## Cyth3 Cytohesin-3, Mus musculus [O08967]

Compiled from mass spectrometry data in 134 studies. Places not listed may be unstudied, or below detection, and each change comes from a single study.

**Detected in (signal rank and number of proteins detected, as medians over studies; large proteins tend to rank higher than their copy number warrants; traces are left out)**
• hippocampal neurons: no. 1000 of 8000 (1 study)
• C2C12 cells: no. 1500 of 7200 (1 study)
• muscle: no. 1100 of 3500 (1 study)
• pericytes: no. 1700 of 5000 (1 study)
• lung: no. 2100 of 6300 (15 studies, middle half 1500 to 2500)
• mast cells: no. 2300 of 6600 (1 study)
• thoracic aorta: no. 2600 of 7900 (1 study)
• kidney glomerulus: no. 2800 of 8800 (1 study)
• retina: no. 2700 of 7500 (2 studies, 2500 to 3000)
• lung tumor: no. 2400 of 5500 (1 study)
• full-grown oocytes: no. 2200 of 4200 (1 study)
• NIH-3T3 cells: no. 3000 of 6800 (1 study)
• striatum: no. 3100 of 7200 (4 studies, 1100 to 3900)
• cultured hippocampal neurons: no. 2500 of 4400 (1 study)
• neuroblastoma tumor: no. 3500 of 8200 (2 studies, 2900 to 4100)
• bEnd.3 cells: no. 2900 of 5300 (2 studies, 2400 to 3500)
• cerebral cortex: no. 3300 of 6900 (6 studies, 1800 to 4500)
• Neuro-2a cells: no. 3400 of 6900 (3 studies, 2200 to 4000)
• liver sinusoidal endothelial cells: no. 3300 of 6500 (1 study)
• hippocampus: no. 3200 of 5800 (17 studies, middle half 2500 to 3800)
• aorta: no. 2800 of 4400 (3 studies, 2100 to 3000)
• prefrontal cortex: no. 3200 of 5600 (2 studies, 2900 to 3500)
• brain endothelial cells: no. 3200 of 5500 (1 study)
• cerebellum: no. 3600 of 6900 (3 studies, 3200 to 3800)
• tenocytes: no. 3500 of 6200 (1 study)
• brain: no. 3500 of 6100 (19 studies, middle half 2900 to 3700)
• primary neurons: no. 4300 of 9200 (1 study)
• peritoneal macrophages: no. 3700 of 6800 (1 study)
• embryonic fibroblasts: no. 3800 of 6800 (13 studies, middle half 3400 to 3900)
• glomerulus: no. 3700 of 6300 (1 study)
• glomeruli: no. 4600 of 9700 (1 study)
• cortical neurons (Mus musculus with West Nile virus): no. 3300 of 4800 (1 study)
• cardiac outflow tract: no. 3700 of 6200 (1 study)
• cortical neurons: no. 3900 of 6700 (2 studies, 3200 to 4700)
• late 2-cell embryo: no. 3500 of 5200 (2 studies, 3300 to 3600)
• kidney: no. 4000 of 6800 (3 studies, 3200 to 4300)
• fibroblasts: no. 4500 of 7900 (1 study)
• testis: no. 4800 of 8900 (2 studies, 2900 to 6800)
• astrocytes: no. 4400 of 6800 (2 studies, 4000 to 4700)
• visceral adipose tissue: no. 4200 of 6300 (2 studies, 2700 to 5800)
• cortex: no. 4400 of 6700 (1 study)
• thalamus: no. 5100 of 8800 (1 study)
• sciatic nerve: no. 4700 of 7100 (2 studies, 4600 to 4700)
• dorsal root ganglion: no. 5200 of 8800 (2 studies, 5000 to 5400)
• large intestine: no. 4900 of 7300 (1 study)

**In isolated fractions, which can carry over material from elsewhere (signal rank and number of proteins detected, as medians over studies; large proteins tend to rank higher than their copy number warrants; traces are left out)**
• striatum, synaptosomes: no. 1100 of 7800 (1 study)
• hippocampus, cytosol: no. 1400 of 7800 (1 study)
• hippocampus, synaptosomes: no. 1500 of 8100 (1 study)
• C2C12 cells, cytoplasm: no. 1400 of 6900 (1 study)
• cerebral cortex, synaptosomes: no. 1600 of 8100 (1 study)
• cerebral cortex, cytosol: no. 1700 of 8200 (1 study)
• lung, nuclear extract: no. 1900 of 7400 (1 study)

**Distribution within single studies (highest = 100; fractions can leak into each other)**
• lung 100, brain 46, spleen 38, stomach 30, down to kidney 23

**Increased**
• DSS colitis day 10 vs healthy, in decellularized extracellular matrix of colon from mice: 1.6× (n=5)
• CCl4 vs olive oil control, in liver of male C57BL/6 mice: 1.4× (n=3)
• 32 °C vs 37 °C, both in 350 mOsm/l medium, in quiescent primary lung fibroblasts from mice, grown to confluence in culture: 1.4× (n=2)
• P0 vs E17, in neocortex lysate of CD-1 mice: 2.1× (n=3)
• Erk1 R84S vs wild-type Erk1, day 3, in NIH3T3 mouse fibroblast stable clones expressing human Erk1: 2.3× (n=3)
• Erk1 R84H vs wild-type Erk1, day 3, in NIH3T3 mouse fibroblast stable clones expressing human Erk1: 2.5× (n=3)

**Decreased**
• 4 weeks vs 1 week of age, in brain of C57BL/6J mice: 1.5× (n=9)
• sorafenib vs DMSO, in C2C12 mouse myotubes: 1.5× (n=3)
• 48 h vs 0 h, in mouse embryonic stem cell-derived gastruloids: quantified only in 0 h (n=3)
• 4 weeks vs 1 week of age, in kidney of C57BL/6J mice: 2.7× (n=10)
• bleomycin-induced fibrosis at day 28 vs healthy day 0, in lung tissue of mice: 1.8× (n=4)
• bleomycin (21 days) vs PBS, in wild type, in lung of adult C57BL/6J mice: 1.4× (n=3)
• IL-4 and IL-33 vs untreated, in cultured primary mouse mast cells: 1.5× (n=4)
• 4F mini-oocytes (day 21) vs in vivo fully grown oocytes, in oocyte-like cells (mini-oocytes) induced in culture from mouse embryonic stem cells vs fully grown oocytes collected from ovaries of mice: 6.1× (n=3)
• siRNA knockdown vs negative control siRNA, in cultured NG2-positive pericytes from mouse skin: 1.6× (n=3)
• early pachytene vs zygotene spermatocytes, in sorted male germ cells from mouse testis: 1.9× (n=3)
• early diplotene vs late pachytene spermatocytes, in sorted male germ cells from mouse testis: quantified only in Late pachytene (n=3)

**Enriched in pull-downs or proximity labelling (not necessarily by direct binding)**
• PSD95 turboID vs cytosolic turboID, in streptavidin pull-downs of biotinylated proteins from mouse cortical neurons: 4.7× (n=2)
• PSD95 intrabody-TurboID vs control TurboID, wild-type mice, 1 month, in biotinylated proteins captured from hippocampal CA1 pyramidal neurons of mice: 3.9× (n=4)
• PSD95 intrabody-TurboID vs control TurboID, AppNL-G-F mice, 1 month, in biotinylated proteins captured from hippocampal CA1 pyramidal neurons of mice: 3.8× (n=4)
• PSD95 intrabody-TurboID vs control TurboID, wild-type mice, 6 months, in biotinylated proteins captured from hippocampal CA1 pyramidal neurons of mice: 3.5× (n=4)
• PSD95 intrabody-TurboID vs control TurboID, AppNL-G-F mice, 6 months, in biotinylated proteins captured from hippocampal CA1 pyramidal neurons of mice: 3.5× (n=4); this study has 3 more such comparisons
• PSD-targeted TurboID vs no TurboID, in streptavidin pull-downs from somatosensory cortex of Tlx3-Cre mice (layer 5 IT neurons): quantified only in Tlx3 PSD (n=2)
• PSD-targeted TurboID vs no TurboID, in streptavidin pull-downs from somatosensory cortex of Sim1-Cre mice (layer 5 PT neurons): quantified only in Sim1 PSD (n=2)
• PSD-targeted TurboID vs cytoplasmic TurboID, in streptavidin pull-downs from somatosensory cortex of Sim1-Cre mice (layer 5 PT neurons): quantified only in Sim1 PSD (n=3)

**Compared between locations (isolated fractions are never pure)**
• cerebellum vs hippocampus, males, in Mus musculus synaptic membranes: 2.9× lower (n=4)
• lung vs liver, ZT7, in Mus musculus nuclear extract: 9.6× higher (n=3)